Title: groEL2 (Chaperonin GroEL 2) in Mycolicibacterium smegmatis [A0QQU5]

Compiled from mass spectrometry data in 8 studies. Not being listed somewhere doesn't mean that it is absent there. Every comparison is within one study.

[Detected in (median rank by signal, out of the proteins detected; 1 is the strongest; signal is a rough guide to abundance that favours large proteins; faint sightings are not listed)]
* cultured cells	#2 of 2800 (7 studies, 1 to 81)

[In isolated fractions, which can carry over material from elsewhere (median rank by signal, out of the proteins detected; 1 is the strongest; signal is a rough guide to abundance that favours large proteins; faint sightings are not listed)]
* cultured cells, soluble fraction	#14 of 1600 (1 study)
* cultured cells, ribosomes	#32 of 3100 (1 study)

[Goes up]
* Mycolicibacterium smegmatis MC2 155 cultures grown in 7H9 medium | heat shock 45 °C for 3 h vs 37 °C, wild type | 1.9× (n=3)

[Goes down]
* Mycolicibacterium smegmatis mc2155 altRP deletion mutant complemented with altRP in trans cultures vs Mycolicibacterium smegmatis mc2155 altRP operon deletion mutant cultures | altRP complement vs ΔaltRP mutant, both zinc-limited | 2.1× (n=3)